PRKAB2 5'-AMP-activated protein kinase subunit beta-2 in Danio rerio

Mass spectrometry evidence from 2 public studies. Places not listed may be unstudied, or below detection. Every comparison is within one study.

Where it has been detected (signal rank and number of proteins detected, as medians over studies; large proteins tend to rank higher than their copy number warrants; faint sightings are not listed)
• ventricle | rank 2000 of 5000 (1 study)
• atrium | rank 2900 of 5300 (1 study)

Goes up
• day 28 (late stationary phase) vs day 4 (early exponential phase) [zebrafish PAC2 embryonic cell line cultured cells]: 1.7x (n=3)
• day 18 (early stationary phase) vs day 7 (mid-exponential phase) [zebrafish PAC2 embryonic cell line cultured cells]: 2.1x (n=3)